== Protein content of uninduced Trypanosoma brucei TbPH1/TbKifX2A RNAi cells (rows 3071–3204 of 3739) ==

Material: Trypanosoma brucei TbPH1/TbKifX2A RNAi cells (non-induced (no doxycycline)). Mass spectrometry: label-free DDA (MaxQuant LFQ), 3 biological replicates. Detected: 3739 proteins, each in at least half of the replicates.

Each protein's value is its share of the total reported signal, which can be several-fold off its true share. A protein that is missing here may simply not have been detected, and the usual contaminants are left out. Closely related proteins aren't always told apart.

- Tb927.10.1520 (ras-related protein Rab21, putative) | 23 ppm
- Tb927.8.5950 (mitogen-activated protein kinase kinase 4, putative) | 23 ppm
- Tb927.11.5360 (aldo/keto reductase, putative) | 23 ppm
- Tb927.10.9160 (Cyclin 12, L-type) | 23 ppm
- Tb927.8.6680 (clathrin assembly sigma-adaptin protein 3, putative) | 23 ppm
- Tb927.10.2510 (hypothetical protein, conserved) | 23 ppm
- Tb927.3.3120 (hypothetical protein, conserved) | 23 ppm
- Tb927.9.10960 (ATP-dependent DEAD/H RNA helicase, putative) | 23 ppm
- Tb927.8.5720 (tRNA (guanine(37)-N1)-methyltransferase) | 23 ppm, detected in 2 of 3
- Tb927.8.3450 (hypothetical protein, conserved) | 23 ppm
- Tb927.10.10620 (hypothetical protein, conserved) | 23 ppm
- Tb927.8.4230 (hypothetical protein, conserved) | 23 ppm
- Tb927.4.630 (MICOS complex subunit MIC34) | 23 ppm
- Tb927.11.9280 (hypothetical protein, conserved) | 23 ppm
- Tb927.11.8100 (Ankyrin repeats (3 copies), putative) | 23 ppm
- Tb927.8.4550 (Mitochondrial SSU ribosomal protein, putative) | 23 ppm
- Tb927.7.1240 (Sphingosine kinase) | 23 ppm
- Tb927.10.14690 (syntaxin, putative) | 23 ppm
- Tb927.3.4420 (hypothetical protein, conserved) | 22 ppm
- Tb927.9.3560 (hypothetical protein, conserved) | 22 ppm
- Tb927.1.4480 (WD repeat and HMG-box DNA-binding protein, putative) | 22 ppm
- Tb927.3.950 (2OG-Fe(II) oxygenase superfamily, putative) | 22 ppm
- Tb927.11.13830 (DnaJ domain containing protein, putative) | 22 ppm
- Tb927.9.12830 (hypothetical protein, conserved) | 22 ppm
- Tb927.8.1260 (Nucleolar protein 112) | 22 ppm
- Tb927.10.1800 (methyltransferase domain containing protein, putative) | 22 ppm
- Tb927.10.8110 (Protein of unknown function (DUF2453), putative) | 22 ppm
- Tb927.3.1760 (chaperone protein DnaJ, putative) | 22 ppm
- Tb927.2.3480 (transcription elongation factor s-II, putative) | 22 ppm
- Tb927.9.4350 (hypothetical protein, conserved) | 22 ppm
- Tb927.5.3340 (Mitochondrial import inner membrane translocase subunit 11) | 22 ppm, detected in 2 of 3
- Tb927.9.2420 (hypothetical protein, conserved) | 22 ppm
- Tb927.5.1020 (disulfide isomerase, putative) | 22 ppm
- Tb927.7.1700 (hypothetical protein, conserved) | 22 ppm
- Tb927.8.6820 (putative citrate lyase) | 22 ppm
- Tb927.5.3310 (hypothetical protein, conserved) | 22 ppm
- Tb927.2.2210 (hypothetical protein, conserved) | 22 ppm
- Tb927.8.6900 (transport protein particle (TRAPP) component, putative) | 22 ppm
- Tb927.11.3480 (Sin-like protein conserved region, putative) | 22 ppm
- Tb927.4.620 (hypothetical protein, conserved) | 22 ppm
- TB927.1.640 (BRCA2 OB1 domain-containing protein) | 22 ppm
- Tb927.8.2950 (hypothetical protein, conserved) | 22 ppm
- Tb927.3.1090 (U1 small nuclear ribonucleoprotein 24 kDa) | 22 ppm
- Tb927.9.4290 (hypothetical protein, conserved) | 22 ppm
- Tb927.4.320 (Eukaryotic protein of unknown function (DUF914), putative) | 22 ppm
- Tb927.7.3910 (NADH dehydrogenase (ubiquinone) 1 beta subcomplex subunit, putative) | 22 ppm
- Tb927.4.3070 (hypothetical protein, conserved) | 22 ppm
- Tb927.5.740 (hypothetical protein, conserved) | 22 ppm
- Tb927.10.5980 (leucine-rich repeat protein (LRRP), putative) | 22 ppm
- Tb927.11.16600 (exosome-associated protein 2) | 22 ppm
- Tb927.10.15230 (hypothetical protein, conserved) | 22 ppm
- Tb927.11.14700 (hypothetical protein, conserved) | 22 ppm
- Tb927.11.15270 (phosphopantetheine adenylyltransferase, putative) | 22 ppm
- Tb927.7.4200 (hypothetical protein, conserved) | 22 ppm
- Tb927.7.7300 (ATP-dependent DEAD/H RNA helicase, putative) | 22 ppm
- Tb927.9.1970 (syntaxin binding protein 1, putative) | 22 ppm
- Tb11.v5.0366 (hypothetical protein, conserved) | 22 ppm
- Tb927.11.14280 (septum formation protein MAF homologue, putative) | 22 ppm
- Tb927.4.1810 (mitochondrial ribosomal protein L33) | 22 ppm
- Tb927.10.12990 (predicted ankyrin repeat family protein) | 22 ppm
- Tb927.4.5190 (hypothetical protein, conserved) | 22 ppm
- Tb927.9.9750 (membrane- trafficking protein, putative) | 22 ppm
- Tb927.11.4470 (ULK family serine/threonine-protein kinase, putative) | 22 ppm, detected in 2 of 3
- Tb927.8.1880 (LSU ribosomal protein, mitochondrial, putative) | 22 ppm
- Tb927.5.530 (hypothetical protein, conserved) | 22 ppm
- Tb927.11.10110 (actin-like protein, putative) | 22 ppm
- Tb927.10.3670 (hypothetical protein, conserved) | 22 ppm
- Tb927.11.7280 (DNA-direcetd RNA polymerase II, subunit 9, putative) | 22 ppm
- Tb927.5.2150 (hypothetical protein, conserved) | 22 ppm
- Tb927.11.9100 (Domain of unknown function (DUF4586), putative) | 22 ppm
- Tb927.4.5180 (tousled-like kinase I) | 22 ppm
- Tb927.4.2660 (hypothetical protein, conserved) | 22 ppm
- Tb927.11.14990 (hypothetical protein, conserved) | 22 ppm
- Tb927.3.1930 (pre-mrna-processing factor 17) | 22 ppm
- ZC3H20 (RNA-binding protein ZC3H20) | 22 ppm
- Tb927.8.960 (hypothetical protein, conserved) | 22 ppm
- Tb927.10.8850 (A distinct subfamily of CDD/CDA-like deaminases, putative) | 22 ppm
- Tb927.10.2070 (hypothetical protein, conserved) | 21 ppm
- Tb927.7.3890 (hypothetical protein, conserved) | 21 ppm
- Tb927.1.4340 (Uncharacterized protein) | 21 ppm
- Tb927.4.2710 (ubiquitin-conjugating enzyme E2, putative) | 21 ppm
- Tb927.11.9790 (calmodulin, putative) | 21 ppm
- Tb927.2.1820 (CAMK/CAMKL family protein kinase, putative) | 21 ppm
- Tb927.10.8710 (centrin-3) | 21 ppm
- Tb927.11.4540 (Nucleoporin NUP48) | 21 ppm
- Tb927.9.6370 (hypothetical protein, conserved) | 21 ppm
- Tb927.7.590 (hypothetical protein, conserved) | 21 ppm
- Tb927.11.10380 (hypothetical protein, conserved) | 21 ppm
- Tb927.7.550 (WD domain, G-beta repeat, putative) | 21 ppm
- Tb927.7.6470 (metallo-peptidase, Clan MK, Family M67) | 21 ppm
- Tb927.8.4190 (hypothetical protein, conserved) | 21 ppm
- Tb927.11.7440 (hypothetical protein, conserved) | 21 ppm
- Tb927.11.13980 (Outer row dynein-assembly protein 7) | 21 ppm
- Tb927.11.10020 (short-chain dehydrogenase, putative) | 21 ppm
- Tb927.8.2440 (hypothetical protein, conserved) | 21 ppm
- Tb927.11.13490 (hypothetical protein, conserved) | 21 ppm
- Tb927.10.3390 (predicted TLD domain protein) | 21 ppm
- Tb927.11.2740 (hypothetical protein, conserved) | 21 ppm
- Tb927.8.5940 (hypothetical protein, conserved) | 21 ppm
- Tb927.4.1660 (mitochondrial carrier protein, putative) | 21 ppm
- Tb927.4.3310 (TPR repeat/SET domain containing protein, putative) | 21 ppm
- Tb927.10.10780 (hypothetical protein, conserved) | 21 ppm, detected in 2 of 3
- Tb927.3.3510 (hypothetical protein, conserved) | 21 ppm
- Tb927.2.5020 (acyl-CoA oxidase, putative) | 21 ppm
- Tb927.11.10010 (vacuolar sorting-associated protein-like, putative) | 21 ppm
- Tb927.5.300b (2-oxoglutarate (2OG) and Fe(II)-dependent oxygenase superfamily protein, putative) | 21 ppm
- Tb927.7.4020 (protein phosphatase 2C, putative) | 21 ppm
- Tb927.10.7050 (Chromatin assembly factor 1 subunit B) | 21 ppm
- Tb927.10.2580 (Nucleolar protein 12 (25kDa), putative) | 21 ppm
- Tb927.8.3470 (Vesicle transport v-SNARE protein N-terminus, putative) | 21 ppm
- Tb927.10.5130 (Protein C21orf2 homolog, putative) | 21 ppm
- Tb927.9.3120 (STE/STE11 serine/threonine-protein kinase, putative) | 21 ppm
- Tb927.11.9180 (ADP-ribosylation factor GTPase activating protein, putative) | 21 ppm, detected in 2 of 3
- Tb927.7.5460 (exosome-associated protein 3) | 21 ppm
- Tb927.10.11800 (Axonemal inner arm dynein light chain, putative) | 21 ppm
- Tb927.9.12720 (Ribonuclease D) | 21 ppm
- Tb927.5.2580 (hypothetical protein, conserved) | 21 ppm
- Tb927.8.720 (Cytosolic iron-sulfur protein assembly 2B, putative) | 21 ppm
- Tb927.4.1970 (Domain of unknown function DUF21, putative) | 21 ppm
- Tb927.8.8150 (C2 domain containing protein, putative) | 21 ppm
- Tb927.9.11910 (peroxidase, putative) | 21 ppm
- Tb927.11.13960 (U6 snRNA-associated Sm-like protein LSm4p) | 21 ppm
- Tb927.11.10750 (pre-mRNA-splicing factor CWC22, putative) | 21 ppm
- Tb927.9.13780 (Mitochondrial SSU ribosomal protein, putative) | 21 ppm
- Tb927.7.5600 (leucine-rich repeat protein (LRRP), putative) | 21 ppm
- Tb927.9.15270 (NADH dehydrogenase (ubiquinone) 1 alpha subcomplex subunit, putative) | 21 ppm
- Tb927.9.1700 (btb/poz domain containing protein, putative) | 21 ppm
- Tb927.10.13980 (btb/poz domain containing protein, putative) | 21 ppm
- Tb927.10.7560 (methyltransferase domain containing protein, putative) | 21 ppm
- Tb927.11.6970 (NADH-cytochrome b5 reductase-like protein) | 21 ppm, detected in 2 of 3
- Tb927.11.15850 (kinteoplast poly(A) polymerase complex 1 subunit) | 21 ppm
- Tb927.7.6900 (Sister chromatid cohesion protein 1) | 21 ppm
- Tb927.10.15830 (SUMO-interacting motif-containing protein) | 21 ppm
- Tb927.1.730 (NADH-ubiquinone oxidoreductase complex I subunit, putative) | 21 ppm